# Pnpla6 (Patatin-like phospholipase domain-containing protein 6), Mus musculus

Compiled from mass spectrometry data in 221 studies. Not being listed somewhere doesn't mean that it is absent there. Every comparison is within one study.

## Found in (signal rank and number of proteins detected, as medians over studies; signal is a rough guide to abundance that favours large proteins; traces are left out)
circle of Willis	rank 500 of 4000 (1 study)
mini-oocytes	rank 860 of 6000 (1 study)
KP-1 cells	rank 900 of 3600 (1 study)
fetal liver HSPCs	rank 930 of 3800 (1 study)
colon epithelium (Mus musculus with Citrobacter rodentium)	rank 1200 of 6300 (1 study)
hepatoma cells	rank 1600 of 8600 (1 study)
cortical astrocytes	rank 1400 of 6500 (1 study)
glomerular endothelial cells	rank 1300 of 4000 (1 study)
hippocampal CA pyramidal cell layer	rank 1300 of 3800 (1 study)
spinal cord	rank 1600 of 5300 (2 studies, 1200 to 1900)
glomeruli	rank 2100 of 9700 (1 study)
colon epithelial cells	rank 1800 of 6800 (3 studies, 1600 to 2300)
ovary	rank 2000 of 7900 (1 study)
podocytes	rank 1700 of 5500 (2 studies, 1400 to 2000)
bEnd.3 cells	rank 1700 of 5300 (2 studies, 1500 to 1800)
KPK cells	rank 1400 of 3700 (1 study)
dentate gyrus granule cell layer	rank 1500 of 3700 (1 study)
C2C12 cells	rank 2100 of 7200 (1 study)
kidney tubules	rank 1900 of 6100 (2 studies, 1900 to 2000)
forebrain	rank 2200 of 7600 (1 study)
full-grown oocytes	rank 1600 of 4200 (1 study)
Hepa 1-6 cells	rank 2300 of 7800 (1 study)
N9 microglia	rank 2100 of 6300 (1 study)
NCU10K cells	rank 1600 of 3600 (1 study)
kidney glomerulus	rank 2500 of 8800 (1 study)
ileum	rank 2100 of 6100 (1 study)
lung fibroblasts	rank 2400 of 7100 (1 study)
pancreatic cancer cells	rank 2500 of 7100 (1 study)
dorsal root ganglion	rank 2700 of 7900 (3 studies, 1200 to 3900)
proximal colon	rank 2300 of 5900 (1 study)
thalamus	rank 2900 of 8800 (1 study)
small intestine epithelium	rank 2200 of 4900 (1 study)
astrocytes	rank 2500 of 6800 (2 studies, 1700 to 3400)
oocytes	rank 1900 of 3600 (3 studies, 780 to 2600)
liver endothelial cells	rank 2100 of 4100 (1 study)
kidney	rank 2400 of 5200 (21 studies, middle half 2100 to 2700)
sperm	rank 2100 of 4200 (1 study)
distal colon	rank 2600 of 6000 (1 study)
C2C12 myotubes	rank 2400 of 5300 (2 studies, 1600 to 3300)
retina	rank 3000 of 7300 (3 studies, 2600 to 4100)
embryonic stem cells	rank 2700 of 5700 (14 studies, middle half 2300 to 3100)
brain endothelial cells	rank 2300 of 4300 (5 studies, 1600 to 2700)
MH22a cells	rank 2800 of 6300 (1 study)
glomerulus	rank 3000 of 7200 (2 studies, 3000 to 3100)
intestinal epithelial cells	rank 3100 of 7300 (1 study)
cerebral cortex	rank 3200 of 7600 (2 studies, 2800 to 3700)
retinal progenitor cells	rank 2600 of 4700 (1 study)
spermatogonia	rank 3000 of 5900 (2 studies, 2400 to 3500)
colon	rank 3600 of 8200 (4 studies, 2100 to 6600)
brain	rank 3300 of 6700 (19 studies, middle half 2800 to 4600)
striatum	rank 3700 of 8300 (2 studies, 2700 to 4800)
B cells	rank 3600 of 7500 (1 study)
gastric epithelial cells	rank 2800 of 4400 (1 study)
intestinal organoids	rank 3100 of 5300 (2 studies, 2800 to 3300)
lung	rank 3400 of 6500 (10 studies, middle half 2800 to 4500)
pancreatic islets	rank 3900 of 8400 (3 studies, 1800 to 4200)
NSC-34 cells	rank 3400 of 6300 (1 study)
jejunum	rank 3700 of 7600 (2 studies, 2600 to 4900)
reprogrammed hepatocytes	rank 2700 of 3800 (1 study)
fibroblasts	rank 3900 of 7900 (1 study)
cortical neurons	rank 3600 of 6700 (2 studies, 3100 to 4100)
lymph node T cells	rank 3700 of 7000 (1 study)
liver	rank 3600 of 6400 (21 studies, middle half 3100 to 4100)
GT1-7 cells	rank 2900 of 4200 (1 study)
bone marrow-derived macrophages	rank 3800 of 7200 (2 studies)
hypothalamus	rank 3700 of 6700 (4 studies, 3100 to 4000)
mast cells	rank 3700 of 6600 (1 study)
liver sinusoidal endothelial cells	rank 3700 of 6500 (1 study)
prefrontal cortex	rank 3600 of 6300 (2 studies, 3000 to 4300)
subcutaneous adipose tissue	rank 4300 of 8700 (1 study)
hepatocytes	rank 4000 of 7700 (2 studies, 4000 to 4100)
small intestine	rank 3900 of 6900 (1 study)
testis	rank 4300 of 8400 (3 studies, 3500 to 7300)
MII oocytes	rank 3400 of 5200 (2 studies, 3300 to 3500)
gastruloids	rank 3400 of 5000 (1 study)
ML-1 cells	rank 4000 of 7000 (1 study)
spermatocytes	rank 4000 of 7000 (1 study)
hippocampal neurons	rank 4100 of 7300 (2 studies, 4100 to 4200)
hematopoietic progenitor cells	rank 4000 of 6600 (1 study)
brown adipose tissue	rank 3600 of 5400 (4 studies, 2400 to 4200)
LM3 cells	rank 3800 of 5800 (1 study)
visceral adipose tissue	rank 4600 of 8700 (1 study)
cerebellum	rank 3900 of 6300 (2 studies, 3600 to 4300)
pluripotent stem cells	rank 4200 of 7000 (1 study)
primary neurons	rank 4800 of 9200 (1 study)
embryonic fibroblasts	rank 4200 of 6900 (8 studies, middle half 4000 to 4300)
hippocampus	rank 4500 of 7700 (3 studies, 4100 to 5100)
CGR8 cells	rank 4100 of 6000 (1 study)
IMG microglial cells	rank 4700 of 7700 (2 studies, 4300 to 5200)
cytotoxic T cells	rank 4400 of 6600 (1 study)
CD8+ T cells	rank 4600 of 7200 (2 studies, 4500 to 4700)
embryo head	rank 4700 of 7400 (1 study)
NIH-3T3 cells	rank 4500 of 6800 (1 study)
Th2 cells	rank 4600 of 7100 (1 study)
stomach	rank 4700 of 7400 (2 studies, 4700 to 4800)
adipose tissue	rank 4500 of 6500 (1 study)
muscle stem cells	rank 4600 of 6900 (1 study)
pancreas	rank 5100 of 7900 (1 study)
CD4+ T cells	rank 4800 of 7100 (1 study)
gonadal white adipocytes	rank 5100 of 7600 (1 study)
intestine	rank 5300 of 8000 (1 study)
MIN6 cells	rank 5400 of 8300 (1 study)

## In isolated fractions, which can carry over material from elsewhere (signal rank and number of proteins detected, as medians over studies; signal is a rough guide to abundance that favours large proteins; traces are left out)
intestine, integral membranes	rank 220 of 1900 (1 study)
kidney, integral membranes	rank 270 of 1700 (1 study)
spinal cord, insoluble fraction	rank 1000 of 3800 (1 study)
pluripotent stem cells, chromatin	rank 1600 of 5600 (1 study)
bone marrow, membranes	rank 2100 of 8900 (1 study)
mesothelial cells, membranes	rank 1800 of 6000 (1 study)

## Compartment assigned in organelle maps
endoplasmic reticulum and golgi apparatus	E14TG2a cells

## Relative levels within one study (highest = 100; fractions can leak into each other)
glomerular endothelial cells 100, podocytes 36, mesangial cells 21
kidney 100, brain 65, liver 57
kidney 100, brain 58, liver 53

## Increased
activated vs naive — primary B cells from mouse lymph nodes — 1.6x (n=3)
TLR9 ligand added vs none, in wild-type B cells stimulated with anti-IgM and anti-CD40 — splenic CD23+ B cells from mice, purified and stimulated in vitro — 1.3x (n=4)
TLR9 ligand added vs none, in Rock1 knockout B cells stimulated with anti-IgM and anti-CD40 — splenic CD23+ B cells from mice, purified and stimulated in vitro — 1.3x (n=4)
anti-CD40 + IL-4 (40 h) vs naive — B cells purified from lymph nodes of adult C57BL/6 mice — 1.7x (n=3)
anti-IgM + anti-CD40 (40 h) vs naive — B cells purified from lymph nodes of adult C57BL/6 mice — 1.5x (n=3)
anti-IgM + anti-CD40 + IL-4 (40 h) vs naive — B cells purified from lymph nodes of adult C57BL/6 mice — 1.8x (n=3)
anti-IgM + IL-4 (40 h) vs naive — B cells purified from lymph nodes of adult C57BL/6 mice — 1.9x (n=3)
24 h starvation vs untreated — cultured Kras-driven mouse cancer cells (PMXS vector control line) — 1.4x (n=3)
CD3/CD28 activation for 48 h vs non-stimulated, empty vector — primary CD4+ T cells from mice transduced with an empty vector — 2.4x (n=4)
CD3/CD28 stimulation for 48 h vs not stimulated, Foxk1 knockout — CD8+ T cells from wild-type mice — 3.4x (n=4)
48 h of epiblast-like cell induction vs untreated — mouse embryonic stem cells (E14TG2a) differentiated towards epiblast-like cells — 1.5x (n=4)
2iL to serum/LIF for 1 day vs 2iL — mouse E14Tg2a embryonic stem cells — 1.5x (n=3)
2iL to serum/LIF for 3 days vs 2iL — mouse E14Tg2a embryonic stem cells — 1.7x (n=3)
differentiated enterocyte-like state (Wnt inhibition with IWP-2) vs crypt-like state (Wnt stimulation with CHIR99021) — mini-gut organoids grown from mouse Lgr5+ intestinal stem cells in Matrigel — 1.6x (n=3)
differentiated (Wnt inhibition, IWP-2) vs crypt-like (Wnt stimulation, CHIR99021) — mini-gut organoids grown in Matrigel from mouse Lgr5+ intestinal stem cells — 1.6x (n=3)
4-OHT-induced Cdk8 deletion (Cdk8/19 knockout) vs ethanol vehicle — small intestinal organoids from VillinCreER T2 Cdk8 flox/flox Cdk19 knockout mice — 1.6x (n=3)
4 weeks vs 1 week of age — kidney of C57BL/6J mice — 2x (n=10)
450 mOsm/l medium vs 350 mOsm/l control, both at 37 °C — quiescent primary lung fibroblasts from mice, grown to confluence in culture — 1.4x (n=2)
osmotic stress (sucrose 450 mosm/L, 24 h) vs control medium, both mock transfected — mouse embryonic fibroblast (MEF) cells — 4.8x (n=5)
osmotic stress (sucrose 450 mosm/L, 24 h) vs control medium, both Bpgm knockdown — mouse embryonic fibroblast (MEF) cells — 3.6x (n=5)
4F mini-oocytes (day 21) vs in vivo fully grown oocytes — oocyte-like cells (mini-oocytes) induced in culture from mouse embryonic stem cells vs fully grown oocytes collected from ovaries of mice — 3.1x (n=3)
8F mini-oocytes (day 21) vs in vivo fully grown oocytes — oocyte-like cells (mini-oocytes) induced in culture from mouse embryonic stem cells vs fully grown oocytes collected from ovaries of mice — 3x (n=3)
postnatal day 5 vs day 2 — oocytes isolated from mouse ovaries — 1.8x (n=6)
zygotene vs leptotene spermatocytes — sorted male germ cells from mouse testis — 1.6x (n=3)
cold (5 °C) vs thermoneutral (30 °C), 3 weeks — subcutaneous white adipose tissue of male C57BL/6J mice — 1.8x (n=5)
pathogenic Th2 (TSLP + anti-GITR) vs classical Th2 polarisation, in HDAC1 knockout cells — in vitro polarised CD4+ T cells from spleen and lymph nodes of mice — 1.5x (n=4)

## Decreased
rapamycin vs no rapamycin, both with anti-IgM + anti-CD40 + IL-4 — primary B cells from mouse lymph nodes, activated in culture — 3.6x (n=3)
sorafenib vs DMSO — C2C12 mouse myotubes — 5.9x (n=3)
96 h vs 0 h — mouse embryonic stem cell-derived gastruloids — 1.9x (n=3)
120 h vs 0 h — mouse embryonic stem cell-derived gastruloids — 2.2x (n=3)
liver-specific Lonp1 knockout vs wild type — liver of mice — 1.6x (n=3)
IgE and IL-4 vs untreated — cultured primary mouse mast cells — 1.8x (n=4)
24 h 2D culture of primary hepatocytes vs whole liver — primary hepatocytes isolated from liver of adult male C57BL/6NTac mice and 2D-cultured vs liver of adult male C57BL/6NTac mice — quantified only in Liver (n=8)

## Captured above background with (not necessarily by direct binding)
poly-dG pull-down vs poly-dA pull-down — biotin-poly-dG (15-mer) pull-downs from brain lysate of 16-week-old C57BL/6J mice vs biotin-poly-dA (15-mer) pull-downs from brain lysate of 16-week-old C57BL/6J mice — 17x (n=2)
IFT140 pull-down vs GFP control pull-down, in Wdr35 knockout embryos — immunoprecipitates from E11.5 mouse embryos — quantified only in KO IFT140 IP (n=6)
FLAG-Eif4a2 PTC pull-down vs empty FLAG vector — anti-FLAG pull-downs from Eif4a2-knockout mouse embryonic stem cells — quantified only in Eif4a2 PTC (n=3)

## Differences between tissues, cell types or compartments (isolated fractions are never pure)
brain capillary fraction vs whole brain lysate — Mus musculus — 6.1x higher (n=4)
isolated brain endothelial cells vs full brain tissue — Mus musculus — 3.4x higher (n=4)
kidney vs brain — Mus musculus — 1.5x higher (n=2)
kidney vs brain — Mus musculus — 1.7x higher (n=2)
kidney vs liver, ZT10 — Mus musculus nuclear extract — 2.7x higher (n=3)
mesangial cells vs endothelial cells — Mus musculus — 4.5x lower (n=5)
podocytes vs endothelial cells — Mus musculus — 2.8x lower (n=5)

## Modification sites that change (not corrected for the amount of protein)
S1319 phosphorylation (Q3TRM4): 32 °C vs 37 °C, both in 350 mOsm/l medium — quiescent primary lung fibroblasts from mice, grown to confluence in culture — 1.6x higher (n=2)
S338 phosphorylation (Q3TRM4): HBSS starvation (1 h) vs fed DMEM, in ULK1-re-expressing cells — ULK1/ULK2 double knockout mouse embryonic fibroblasts — 1.9x higher (n=5)
S351 phosphorylation (Q3TRM4): TrkC D240A;D242A knock-in vs wild type — cortex of 4-6 week-old mice — 1.3x higher (n=4)
S356 phosphorylation (Q3TRM4): insulin (100 nM, 10 min) vs no insulin, in control cells — mouse 3T3-L1 adipocytes differentiated in culture — quantified only in control insulin (n=6)
S356 phosphorylation (Q3TRM4): TNF vs untreated, both insulin-stimulated — mouse 3T3-L1 adipocytes differentiated in culture — 2.1x lower (n=4)
S356 phosphorylation (Q3TRM4): antimycin A vs untreated, both insulin-stimulated — mouse 3T3-L1 adipocytes differentiated in culture — 2.1x lower (n=4)
S405 phosphorylation (Q3TRM4): etoposide (0.5 µM, 4 h) vs untreated — mouse embryonic stem cells grown in SILAC medium — 2x higher (n=2)
S431 phosphorylation (Q3TRM4): dexamethasone vs untreated, both insulin-stimulated — mouse 3T3-L1 adipocytes differentiated in culture — 2.5x lower (n=4)
S431 phosphorylation (Q3TRM4): dexamethasone vs untreated, both unstimulated — mouse 3T3-L1 adipocytes differentiated in culture — 2.6x lower (n=4)
S433 phosphorylation (Q3TRM4): dexamethasone vs untreated, both insulin-stimulated — mouse 3T3-L1 adipocytes differentiated in culture — 2.6x lower (n=4)
S433 phosphorylation (Q3TRM4): antimycin A vs untreated, both insulin-stimulated — mouse 3T3-L1 adipocytes differentiated in culture — 2.4x higher (n=4)
S433 phosphorylation (Q3TRM4): TNF vs untreated, both unstimulated — mouse 3T3-L1 adipocytes differentiated in culture — 2.3x lower (n=4)
S433 phosphorylation (Q3TRM4): antimycin A vs untreated, both unstimulated — mouse 3T3-L1 adipocytes differentiated in culture — 3.3x higher (n=4)
S439 phosphorylation (Q3TRM4): dexamethasone vs untreated, both unstimulated — mouse 3T3-L1 adipocytes differentiated in culture — 4x lower (n=4)
T1327 phosphorylation (Q3TRM4): dexamethasone vs untreated, both insulin-stimulated — mouse 3T3-L1 adipocytes differentiated in culture — 15x lower (n=4)